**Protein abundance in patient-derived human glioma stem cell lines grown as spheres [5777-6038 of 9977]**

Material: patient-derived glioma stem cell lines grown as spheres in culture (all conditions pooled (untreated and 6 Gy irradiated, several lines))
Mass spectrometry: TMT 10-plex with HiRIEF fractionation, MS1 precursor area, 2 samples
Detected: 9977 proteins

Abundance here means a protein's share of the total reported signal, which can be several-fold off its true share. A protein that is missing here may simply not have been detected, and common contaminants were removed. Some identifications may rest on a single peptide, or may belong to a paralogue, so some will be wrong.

| symbol | accession | name | amount (ppm) | detected in |
| --- | --- | --- | --- | --- |
| LYRM4 | Q9HD34 | LYR motif-containing protein 4 | 16 | 2/2 |
| PNPLA8 | Q9NP80 | Calcium-independent phospholipase A2-gamma | 16 | 2/2 |
| AK6 | Q9Y3D8 | Adenylate kinase isoenzyme 6 | 16 | 2/2 |
| IFIT3 | O14879 | Interferon-induced protein with tetratricopeptide repeats 3 | 16 | 2/2 |
| ACYP1 | P07311 | Acylphosphatase-1 | 16 | 2/2 |
| ZCRB1 | Q8TBF4 | Zinc finger CCHC-type and RNA-binding motif-containing protein 1 | 16 | 1/2 |
| RFK | Q969G6 | Riboflavin kinase | 16 | 2/2 |
| ATG2A | Q2TAZ0 | Autophagy-related protein 2 homolog A | 16 | 2/2 |
| CDCP1 | Q9H5V8 | CUB domain-containing protein 1 | 16 | 2/2 |
| AGFG2 | O95081 | Arf-GAP domain and FG repeat-containing protein 2 | 16 | 2/2 |
| NECAP1 | Q8NC96 | Adaptin ear-binding coat-associated protein 1 | 16 | 2/2 |
| NFIA | Q12857 | Nuclear factor 1 A-type | 16 | 2/2 |
| FAM193B | Q96PV7 | Protein FAM193B | 16 | 1/2 |
| ACAD11 | Q709F0 | Acyl-CoA dehydrogenase family member 11 | 16 | 2/2 |
| TMEM223 | A0PJW6 | Transmembrane protein 223 | 16 | 2/2 |
| TMEM41A | Q96HV5 | Transmembrane protein 41A | 16 | 2/2 |
| TMEM128 | Q5BJH2 | Transmembrane protein 128 | 16 | 2/2 |
| CALCOCO2 | Q13137 | Calcium-binding and coiled-coil domain-containing protein 2 | 16 | 2/2 |
| SERPINA4 | P29622 | Kallistatin | 16 | 1/2 |
| ASRGL1 | Q7L266 | Isoaspartyl peptidase/L-asparaginase | 16 | 2/2 |
| RNASEH2C | Q8TDP1 | Ribonuclease H2 subunit C | 16 | 2/2 |
| MAGI3 | Q5TCQ9 | Membrane-associated guanylate kinase, WW and PDZ domain-containing protein 3 | 16 | 2/2 |
| TMA16 | Q96EY4 | Translation machinery-associated protein 16 | 16 | 2/2 |
| AGO1 | Q9UL18 | Protein argonaute-1 | 16 | 2/2 |
| TBCK | Q8TEA7 | TBC domain-containing protein kinase-like protein | 16 | 2/2 |
| TRNAU1AP | Q9NX07 | tRNA selenocysteine 1-associated protein 1 | 16 | 2/2 |
| GSE1 | Q14687 | Genetic suppressor element 1 | 16 | 2/2 |
| PAN3 | Q58A45 | PAN2-PAN3 deadenylation complex subunit PAN3 | 16 | 2/2 |
| WDR76 | Q9H967 | WD repeat-containing protein 76 | 16 | 2/2 |
| ALG14 | Q96F25 | UDP-N-acetylglucosamine transferase subunit ALG14 | 16 | 2/2 |
| CDCA7L | Q96GN5 | Cell division cycle-associated 7-like protein | 16 | 2/2 |
| HTRA2 | O43464 | Serine protease HTRA2, mitochondrial | 16 | 2/2 |
| NR3C1 | P04150 | Glucocorticoid receptor | 16 | 2/2 |
| TAPBP | O15533 | Tapasin | 16 | 2/2 |
| ABCC1 | P33527 | Multidrug resistance-associated protein 1 | 16 | 2/2 |
| SHC1 | P29353 | SHC-transforming protein 1 | 16 | 2/2 |
| SCAMP2 | O15127 | Secretory carrier-associated membrane protein 2 | 16 | 1/2 |
| NT5C3B | Q969T7 | 7-methylguanosine phosphate-specific 5'-nucleotidase | 16 | 2/2 |
| SYNGR1 | O43759 | Synaptogyrin-1 | 16 | 2/2 |
| SAP30 | O75446 | Histone deacetylase complex subunit SAP30 | 16 | 2/2 |
| SLC1A4 | P43007 | Neutral amino acid transporter A | 16 | 2/2 |
| NAV2 | Q8IVL1 | Neuron navigator 2 | 16 | 2/2 |
| GDPD1 | Q8N9F7 | Lysophospholipase D GDPD1 | 16 | 2/2 |
| HDDC3 | Q8N4P3 | Guanosine-3',5'-bis(diphosphate) 3'-pyrophosphohydrolase MESH1 | 16 | 2/2 |
| SELENOK | Q9Y6D0 | Selenoprotein K | 16 | 2/2 |
| TSPAN14 | Q8NG11 | Tetraspanin-14 | 16 | 2/2 |
| TJAP1 | Q5JTD0 | Tight junction-associated protein 1 | 16 | 2/2 |
| NEK7 | Q8TDX7 | Serine/threonine-protein kinase Nek7 | 16 | 2/2 |
| ATP13A3 | Q9H7F0 | Polyamine-transporting ATPase 13A3 | 16 | 2/2 |
| COG8 | Q96MW5 | Conserved oligomeric Golgi complex subunit 8 | 16 | 2/2 |
| MEAK7 | Q6P9B6 | MTOR-associated protein MEAK7 | 16 | 2/2 |
| MYO10 | Q9HD67 | Unconventional myosin-X | 16 | 2/2 |
| ABCA2 | Q9BZC7 | ATP-binding cassette sub-family A member 2 | 16 | 2/2 |
| NUDT4 | Q9NZJ9 | Diphosphoinositol polyphosphate phosphohydrolase 2 | 16 | 2/2 |
| B3GLCT | Q6Y288 | Beta-1,3-glucosyltransferase | 16 | 2/2 |
| CIAO3 | Q9H6Q4 | Cytosolic iron-sulfur assembly component 3 | 16 | 2/2 |
| TUB | P50607 | Tubby protein homolog | 16 | 2/2 |
| ZNF407 | Q9C0G0 | Zinc finger protein 407 | 16 | 2/2 |
| DUT | P33316 | Deoxyuridine 5'-triphosphate nucleotidohydrolase, mitochondrial | 16 | 2/2 |
| RRN3 | Q9NYV6 | RNA polymerase I-specific transcription initiation factor RRN3 | 16 | 2/2 |
| C2orf76 | Q3KRA6 | UPF0538 protein C2orf76 | 16 | 2/2 |
| ATP1A3 | P13637 | Sodium/potassium-transporting ATPase subunit alpha-3 | 16 | 1/2 |
| CDR2 | Q01850 | Cerebellar degeneration-related protein 2 | 16 | 2/2 |
| PAAF1 | Q9BRP4 | Proteasomal ATPase-associated factor 1 | 16 | 2/2 |
| AKR1C3 | P42330 | Aldo-keto reductase family 1 member C3 | 16 | 2/2 |
| ABLIM1 | O14639 | Actin-binding LIM protein 1 | 16 | 2/2 |
| PSMB10 | P40306 | Proteasome subunit beta type-10 | 16 | 2/2 |
| SEPTIN5 | Q99719 | Septin-5 | 16 | 2/2 |
| MACROD1 | Q9BQ69 | ADP-ribose glycohydrolase MACROD1 | 16 | 2/2 |
| IQCC | Q4KMZ1 | IQ domain-containing protein C | 16 | 1/2 |
| GTF2H3 | Q13889 | General transcription factor IIH subunit 3 | 16 | 2/2 |
| CMTM4 | Q8IZR5 | CKLF-like MARVEL transmembrane domain-containing protein 4 | 16 | 2/2 |
| RFX4 | Q33E94 | Transcription factor RFX4 | 16 | 2/2 |
| SLC7A1 | P30825 | High affinity cationic amino acid transporter 1 | 16 | 1/2 |
| PPP2R5B | Q15173 | Serine/threonine-protein phosphatase 2A 56 kDa regulatory subunit beta isoform | 16 | 2/2 |
| CD200 | P41217 | OX-2 membrane glycoprotein | 16 | 2/2 |
| BBLN | Q9BUW7 | Bublin coiled-coil protein | 16 | 2/2 |
| MIDEAS | Q6PJG2 | Mitotic deacetylase-associated SANT domain protein | 16 | 2/2 |
| CHST11 | Q9NPF2 | Carbohydrate sulfotransferase 11 | 16 | 2/2 |
| CHAC2 | Q8WUX2 | Glutathione-specific gamma-glutamylcyclotransferase 2 | 16 | 2/2 |
| TIMM17B | O60830 | Mitochondrial import inner membrane translocase subunit Tim17-B | 16 | 2/2 |
| G3BP2 | Q9UN86 | Ras GTPase-activating protein-binding protein 2 | 16 | 1/2 |
| NVL | O15381 | Nuclear valosin-containing protein-like | 16 | 2/2 |
| ACOT8 | O14734 | Acyl-coenzyme A thioesterase 8 | 16 | 2/2 |
| MRPS21 | P82921 | Small ribosomal subunit protein bS21m | 16 | 2/2 |
| MTMR9 | Q96QG7 | Myotubularin-related protein 9 | 16 | 2/2 |
| SNX25 | Q9H3E2 | Sorting nexin-25 | 16 | 2/2 |
| CDK16 | Q00536 | Cyclin-dependent kinase 16 | 16 | 2/2 |
| CRP | P02741 | C-reactive protein | 16 | 1/2 |
| CASP8 | Q14790 | Caspase-8 | 16 | 2/2 |
| LPIN2 | Q92539 | Phosphatidate phosphatase LPIN2 | 16 | 2/2 |
| LPGAT1 | Q92604 | Acyl-CoA:lysophosphatidylglycerol acyltransferase 1 | 16 | 2/2 |
| PRR14L | Q5THK1 | Protein PRR14L | 16 | 2/2 |
| GFM2 | Q969S9 | Ribosome-releasing factor 2, mitochondrial | 16 | 2/2 |
| TYW1 | Q9NV66 | S-adenosyl-L-methionine-dependent tRNA 4-demethylwyosine synthase TYW1 | 16 | 2/2 |
| NF1 | P21359 | Neurofibromin | 16 | 2/2 |
| PHLDB3 | Q6NSJ2 | Pleckstrin homology-like domain family B member 3 | 16 | 2/2 |
| ATAD5 | Q96QE3 | ATPase family AAA domain-containing protein 5 | 16 | 2/2 |
| EZH2 | Q15910 | Histone-lysine N-methyltransferase EZH2 | 16 | 2/2 |
| PPP1R9A | Q9ULJ8 | Neurabin-1 | 16 | 2/2 |
| TRIM65 | Q6PJ69 | E3 ubiquitin-protein ligase TRIM65 | 16 | 2/2 |
| TEAD1 | P28347 | Transcriptional enhancer factor TEF-1 | 16 | 2/2 |
| ARL14EP | Q8N8R7 | ARL14 effector protein | 16 | 2/2 |
| RANBP3 | Q9H6Z4 | Ran-binding protein 3 | 16 | 2/2 |
| PAWR | Q96IZ0 | PRKC apoptosis WT1 regulator protein | 16 | 2/2 |
| TSPAN7 | P41732 | Tetraspanin-7 | 16 | 2/2 |
| MTBP | Q96DY7 | Mdm2-binding protein | 16 | 2/2 |
| GNPNAT1 | Q96EK6 | Glucosamine 6-phosphate N-acetyltransferase | 16 | 2/2 |
| SLC7A6OS | Q96CW6 | Probable RNA polymerase II nuclear localization protein SLC7A6OS | 16 | 2/2 |
| MCL1 | Q07820 | Induced myeloid leukemia cell differentiation protein Mcl-1 | 16 | 2/2 |
| NXT1 | Q9UKK6 | NTF2-related export protein 1 | 16 | 2/2 |
| CEP128 | Q6ZU80 | Centrosomal protein of 128 kDa | 16 | 2/2 |
| USP47 | Q96K76 | Ubiquitin carboxyl-terminal hydrolase 47 | 16 | 2/2 |
| UXS1 | Q8NBZ7 | UDP-glucuronic acid decarboxylase 1 | 16 | 2/2 |
| ADRM1 | Q16186 | Proteasomal ubiquitin receptor ADRM1 | 16 | 2/2 |
| PARVB | Q9HBI1 | Beta-parvin | 16 | 2/2 |
| ABCC4 | O15439 | ATP-binding cassette sub-family C member 4 | 16 | 2/2 |
| MTHFR | P42898 | Methylenetetrahydrofolate reductase (NADPH) | 16 | 2/2 |
| BBS7 | Q8IWZ6 | BBSome complex member BBS7 | 16 | 2/2 |
| LONP2 | Q86WA8 | Lon protease homolog 2, peroxisomal | 16 | 2/2 |
| ZCCHC10 | Q8TBK6 | Zinc finger CCHC domain-containing protein 10 | 16 | 2/2 |
| TIAM2 | Q8IVF5 | Rho guanine nucleotide exchange factor TIAM2 | 16 | 1/2 |
| POLR3K | Q9Y2Y1 | DNA-directed RNA polymerase III subunit RPC10 | 15 | 2/2 |
| R3HCC1 | Q9Y3T6 | R3H and coiled-coil domain-containing protein 1 | 15 | 2/2 |
| WDR6 | Q9NNW5 | tRNA (34-2'-O)-methyltransferase regulator WDR6 | 15 | 2/2 |
| SLC4A2 | P04920 | Anion exchange protein 2 | 15 | 2/2 |
| ADAM12 | O43184 | Disintegrin and metalloproteinase domain-containing protein 12 | 15 | 2/2 |
| EDEM1 | Q92611 | ER degradation-enhancing alpha-mannosidase-like protein 1 | 15 | 2/2 |
| EHD3 | Q9NZN3 | EH domain-containing protein 3 | 15 | 2/2 |
| FOXG1 | P55316 | Forkhead box protein G1 | 15 | 2/2 |
| PBX1 | P40424 | Pre-B-cell leukemia transcription factor 1 | 15 | 2/2 |
| PLD1 | Q13393 | Phospholipase D1 | 15 | 2/2 |
| SPNS1 | Q9H2V7 | Protein spinster homolog 1 | 15 | 2/2 |
| CCNY | Q8ND76 | Cyclin-Y | 15 | 2/2 |
| RNF113A | O15541 | E3 ubiquitin-protein ligase RNF113A | 15 | 2/2 |
| TMEM231 | Q9H6L2 | Transmembrane protein 231 | 15 | 2/2 |
| TBC1D12 | O60347 | TBC1 domain family member 12 | 15 | 2/2 |
| ZNF649 | Q9BS31 | Zinc finger protein 649 | 15 | 2/2 |
| SESN2 | P58004 | Sestrin-2 | 15 | 2/2 |
| ANKRD50 | Q9ULJ7 | Ankyrin repeat domain-containing protein 50 | 15 | 2/2 |
| WASHC2A | Q641Q2 | WASH complex subunit 2A | 15 | 2/2 |
| MID1IP1 | Q9NPA3 | Mid1-interacting protein 1 | 15 | 2/2 |
| PPFIBP2 | Q8ND30 | Liprin-beta-2 | 15 | 2/2 |
| MRPL51 | Q4U2R6 | Large ribosomal subunit protein mL51 | 15 | 2/2 |
| PXMP2 | Q9NR77 | Peroxisomal membrane protein 2 | 15 | 2/2 |
| SERPINF1 | P36955 | Pigment epithelium-derived factor | 15 | 2/2 |
| TECPR2 | O15040 | Tectonin beta-propeller repeat-containing protein 2 | 15 | 2/2 |
| LMBRD2 | Q68DH5 | G-protein coupled receptor-associated protein LMBRD2 | 15 | 2/2 |
| CCDC102A | Q96A19 | Coiled-coil domain-containing protein 102A | 15 | 2/2 |
| DHRS3 | O75911 | Short-chain dehydrogenase/reductase 3 | 15 | 2/2 |
| RAB43 | Q86YS6 | Ras-related protein Rab-43 | 15 | 2/2 |
| DNAJC19 | Q96DA6 | Mitochondrial import inner membrane translocase subunit TIM14 | 15 | 2/2 |
| NDUFAF5 | Q5TEU4 | Arginine-hydroxylase NDUFAF5, mitochondrial | 15 | 2/2 |
| LPIN1 | Q14693 | Phosphatidate phosphatase LPIN1 | 15 | 2/2 |
| PKIG | Q9Y2B9 | cAMP-dependent protein kinase inhibitor gamma | 15 | 2/2 |
| BRCA2 | P51587 | Breast cancer type 2 susceptibility protein | 15 | 2/2 |
| CAMK1D | Q8IU85 | Calcium/calmodulin-dependent protein kinase type 1D | 15 | 2/2 |
| MIB2 | Q96AX9 | E3 ubiquitin-protein ligase MIB2 | 15 | 2/2 |
| FZR1 | Q9UM11 | Fizzy-related protein homolog | 15 | 2/2 |
| RAD54B | Q9Y620 | DNA repair and recombination protein RAD54B | 15 | 2/2 |
| AAGAB | Q6PD74 | Alpha- and gamma-adaptin-binding protein p34 | 15 | 2/2 |
| TOMM20 | Q15388 | Mitochondrial import receptor subunit TOM20 homolog | 15 | 2/2 |
| RGPD5 | Q99666 | RANBP2-like and GRIP domain-containing protein 5/6 | 15 | 2/2 |
| KCT2 | Q8NC54 | Keratinocyte-associated transmembrane protein 2 | 15 | 2/2 |
| RERE | Q9P2R6 | Arginine-glutamic acid dipeptide repeats protein | 15 | 2/2 |
| YIF1B | Q5BJH7 | Protein YIF1B | 15 | 2/2 |
| BNIP3 | Q12983 | BCL2/adenovirus E1B 19 kDa protein-interacting protein 3 | 15 | 2/2 |
| PGPEP1 | Q9NXJ5 | Pyroglutamyl-peptidase 1 | 15 | 2/2 |
| ATXN1L | P0C7T5 | Ataxin-1-like | 15 | 2/2 |
| NCAPH2 | Q6IBW4 | Condensin-2 complex subunit H2 | 15 | 2/2 |
| KIF1C | O43896 | Kinesin-like protein KIF1C | 15 | 2/2 |
| PAXIP1 | Q6ZW49 | PAX-interacting protein 1 | 15 | 2/2 |
| MCOLN1 | Q9GZU1 | Mucolipin-1 | 15 | 2/2 |
| ELAVL2 | Q12926 | ELAV-like protein 2 | 15 | 2/2 |
| FLAD1 | Q8NFF5 | FAD synthase | 15 | 2/2 |
| ASNSD1 | Q9NWL6 | Asparagine synthetase domain-containing protein 1 | 15 | 2/2 |
| SNX21 | Q969T3 | Sorting nexin-21 | 15 | 2/2 |
| FIG4 | Q92562 | Polyphosphoinositide phosphatase | 15 | 2/2 |
| MAK16 | Q9BXY0 | Protein MAK16 homolog | 15 | 2/2 |
| NHERF2 | Q15599 | Na(+)/H(+) exchange regulatory cofactor NHE-RF2 | 15 | 2/2 |
| SLC25A25 | Q6KCM7 | Mitochondrial adenyl nucleotide antiporter SLC25A25 | 15 | 2/2 |
| CDYL | Q9Y232 | Chromodomain Y-like protein | 15 | 2/2 |
| PAX6 | P26367 | Paired box protein Pax-6 | 15 | 2/2 |
| KIAA2013 | Q8IYS2 | Uncharacterized protein KIAA2013 | 15 | 2/2 |
| ILF3 | Q12906 | Interleukin enhancer-binding factor 3 | 15 | 2/2 |
| DNAJA4 | Q8WW22 | DnaJ homolog subfamily A member 4 | 15 | 2/2 |
| SCMH1 | Q96GD3 | Polycomb protein SCMH1 | 15 | 1/2 |
| BLOC1S3 | Q6QNY0 | Biogenesis of lysosome-related organelles complex 1 subunit 3 | 15 | 2/2 |
| DPH6 | Q7L8W6 | Diphthine--ammonia ligase | 15 | 2/2 |
| SMYD3 | Q9H7B4 | Histone-lysine N-methyltransferase SMYD3 | 15 | 2/2 |
| STK17A | Q9UEE5 | Serine/threonine-protein kinase 17A | 15 | 2/2 |
| UBE2G2 | P60604 | Ubiquitin-conjugating enzyme E2 G2 | 15 | 2/2 |
| HAUS5 | O94927 | HAUS augmin-like complex subunit 5 | 15 | 2/2 |
| D2HGDH | Q8N465 | D-2-hydroxyglutarate dehydrogenase, mitochondrial | 15 | 2/2 |
| FAM76A | Q8TAV0 | Protein FAM76A | 15 | 2/2 |
| NEPRO | Q6NW34 | Nucleolus and neural progenitor protein | 15 | 2/2 |
| ACAD10 | Q6JQN1 | Acyl-CoA dehydrogenase family member 10 | 15 | 2/2 |
| ABCB8 | Q9NUT2 | Mitochondrial potassium channel ATP-binding subunit | 15 | 2/2 |
| ZNF787 | Q6DD87 | Zinc finger protein 787 | 15 | 2/2 |
| NLGN4X | Q8N0W4 | Neuroligin-4, X-linked | 15 | 2/2 |
| OPN5 | Q6U736 | Opsin-5 | 15 | 1/2 |
| CYP3A4 | P08684 | Cytochrome P450 3A4 | 15 | 1/2 |
| LACTB | P83111 | Serine beta-lactamase-like protein LACTB, mitochondrial | 15 | 2/2 |
| MTMR14 | Q8NCE2 | Phosphatidylinositol-3,5-bisphosphate 3-phosphatase MTMR14 | 15 | 2/2 |
| HAO1 | Q9UJM8 | 2-Hydroxyacid oxidase 1 | 15 | 1/2 |
| RPIA | P49247 | Ribose-5-phosphate isomerase | 15 | 2/2 |
| ZNF618 | Q5T7W0 | Zinc finger protein 618 | 15 | 2/2 |
| STXBP2 | Q15833 | Syntaxin-binding protein 2 | 15 | 2/2 |
| HERPUD2 | Q9BSE4 | Homocysteine-responsive endoplasmic reticulum-resident ubiquitin-like domain member 2 protein | 15 | 2/2 |
| ATG13 | O75143 | Autophagy-related protein 13 | 15 | 2/2 |
| MRPL18 | Q9H0U6 | Large ribosomal subunit protein uL18m | 15 | 2/2 |
| KDM6A | O15550 | Lysine-specific demethylase 6A | 15 | 2/2 |
| GATC | O43716 | Glutamyl-tRNA(Gln) amidotransferase subunit C, mitochondrial | 15 | 2/2 |
| KRIT1 | O00522 | Krev interaction trapped protein 1 | 15 | 2/2 |
| SELENON | Q9NZV5 | Selenoprotein N | 15 | 2/2 |
| YIPF3 | Q9GZM5 | Protein YIPF3 | 15 | 2/2 |
| PMP2 | P02689 | Myelin P2 protein | 15 | 2/2 |
| TPST1 | O60507 | Protein-tyrosine sulfotransferase 1 | 15 | 2/2 |
| SPRYD7 | Q5W111 | SPRY domain-containing protein 7 | 15 | 2/2 |
| PLCD1 | P51178 | 1-phosphatidylinositol 4,5-bisphosphate phosphodiesterase delta-1 | 15 | 2/2 |
| VPS72 | Q15906 | Vacuolar protein sorting-associated protein 72 homolog | 15 | 2/2 |
| RASAL2 | Q9UJF2 | Ras GTPase-activating protein nGAP | 15 | 2/2 |
| ZKSCAN2 | Q63HK3 | Zinc finger protein with KRAB and SCAN domains 2 | 15 | 1/2 |
| PDZD11 | Q5EBL8 | PDZ domain-containing protein 11 | 15 | 2/2 |
| INPP1 | P49441 | Inositol polyphosphate 1-phosphatase | 15 | 2/2 |
| GTPBP6 | O43824 | Putative GTP-binding protein 6 | 15 | 2/2 |
| ACTR5 | Q9H9F9 | Actin-related protein 5 | 15 | 2/2 |
| PDK3 | Q15120 | [Pyruvate dehydrogenase (acetyl-transferring)] kinase isozyme 3, mitochondrial | 15 | 2/2 |
| DESI1 | Q6ICB0 | Desumoylating isopeptidase 1 | 15 | 2/2 |
| MLYCD | O95822 | Malonyl-CoA decarboxylase, mitochondrial | 15 | 2/2 |
| NDUFAF6 | Q330K2 | NADH dehydrogenase (ubiquinone) complex I, assembly factor 6 | 15 | 2/2 |
| TSPAN9 | O75954 | Tetraspanin-9 | 15 | 2/2 |
| BRIP1 | Q9BX63 | Fanconi anemia group J protein | 15 | 2/2 |
| INPP4A | Q96PE3 | Inositol polyphosphate-4-phosphatase type I A | 15 | 2/2 |
| TNRC6B | Q9UPQ9 | Trinucleotide repeat-containing gene 6B protein | 15 | 2/2 |
| SIX5 | Q8N196 | Homeobox protein SIX5 | 15 | 2/2 |
| ADAMTS9 | Q9P2N4 | A disintegrin and metalloproteinase with thrombospondin motifs 9 | 15 | 2/2 |
| SYS1 | Q8N2H4 | Protein SYS1 homolog | 15 | 1/2 |
| SPOUT1 | Q5T280 | 28S rRNA (uridine-N(3))-methyltransferase | 15 | 2/2 |
| PIK3CA | P42336 | Phosphatidylinositol 4,5-bisphosphate 3-kinase catalytic subunit alpha isoform | 15 | 2/2 |
| IKBKB | O14920 | Inhibitor of nuclear factor kappa-B kinase subunit beta | 15 | 2/2 |
| RAB2B | Q8WUD1 | Ras-related protein Rab-2B | 15 | 2/2 |
| SEMA5A | Q13591 | Semaphorin-5A | 15 | 2/2 |
| LYRM7 | Q5U5X0 | Complex III assembly factor LYRM7 | 15 | 2/2 |
| ASB3 | Q9Y575 | Ankyrin repeat and SOCS box protein 3 | 15 | 2/2 |
| VPS54 | Q9P1Q0 | Vacuolar protein sorting-associated protein 54 | 15 | 2/2 |
| GAB2 | Q9UQC2 | GRB2-associated-binding protein 2 | 15 | 2/2 |
| PAAT | Q9H8K7 | ATPase PAAT | 15 | 2/2 |
| GSDMD | P57764 | Gasdermin-D | 15 | 2/2 |
| FHL3 | Q13643 | Four and a half LIM domains protein 3 | 15 | 1/2 |
| RAPGEF2 | Q9Y4G8 | Rap guanine nucleotide exchange factor 2 | 15 | 2/2 |
| OSBP2 | Q969R2 | Oxysterol-binding protein 2 | 15 | 2/2 |
| FPGS | Q05932 | Folylpolyglutamate synthase, mitochondrial | 15 | 2/2 |
| ENTPD6 | O75354 | Ectonucleoside triphosphate diphosphohydrolase 6 | 15 | 2/2 |
| CGAS | Q8N884 | Cyclic GMP-AMP synthase | 15 | 2/2 |
| GRID1 | Q9ULK0 | Glutamate receptor ionotropic, delta-1 | 15 | 2/2 |
| MSANTD4 | Q8NCY6 | Myb/SANT-like DNA-binding domain-containing protein 4 | 15 | 2/2 |
| TLE3 | Q04726 | Transducin-like enhancer protein 3 | 15 | 2/2 |
| NUDT12 | Q9BQG2 | NAD-capped RNA hydrolase NUDT12 | 15 | 2/2 |
| SGSH | P51688 | N-sulphoglucosamine sulphohydrolase | 15 | 2/2 |
| ARL4C | P56559 | ADP-ribosylation factor-like protein 4C | 15 | 2/2 |
| ZNF592 | Q92610 | Zinc finger protein 592 | 15 | 2/2 |